# Uncharacterized protein (CHLRE_09g395880v5), Chlamydomonas reinhardtii

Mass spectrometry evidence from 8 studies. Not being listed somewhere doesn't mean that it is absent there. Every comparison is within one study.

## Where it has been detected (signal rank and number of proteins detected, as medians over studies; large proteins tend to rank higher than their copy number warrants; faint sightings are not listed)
• cultured cells | no. 1800 of 5300 (5 studies, 1200 to 2500)

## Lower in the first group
• high light for 24 h vs normal light, in Chlamydomonas reinhardtii cells grown photoautotrophically in TP medium (strains CC-124, CC-125 and CC-4375 IFT46::YFP): 1.5-fold (n=12)
• very low CO2 (24 h) vs high CO2, in CP12 deletion mutant, in Chlamydomonas reinhardtii CC-4349 cells grown photoautotrophically: 1.7-fold (n=6)

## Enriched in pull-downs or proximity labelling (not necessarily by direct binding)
• uL5c-HA pull-down vs untagged control, both at 25 °C, in anti-HA pull-downs of plastid ribosomes (uL5c-HA) from Chlamydomonas reinhardtii CC-1690 cells vs anti-HA pull-downs from Chlamydomonas reinhardtii CC-1690 cells without HA-tagged protein: 42-fold (n=3)